**Mus musculus Map3k9 (Mitogen-activated protein kinase kinase kinase 9)**

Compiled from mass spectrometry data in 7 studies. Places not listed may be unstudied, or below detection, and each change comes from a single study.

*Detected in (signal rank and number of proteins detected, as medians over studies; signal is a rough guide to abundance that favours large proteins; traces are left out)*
* RAW264.7 cells (Mus musculus with Streptococcus suis); no. 1300 of 2800 (1 study)
* cortical GFP-negative cells; no. 2300 of 4700 (1 study)
* prefrontal cortex; no. 2900 of 5700 (2 studies, 2400 to 3300)
* brain; no. 5000 of 9400 (1 study)
* striatum; no. 5800 of 8800 (1 study)

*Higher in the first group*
* K3 tauopathy model vs wild type, both vehicle-treated — left brain hemisphere (without cerebellum) of male mice — 1.3x (n=4)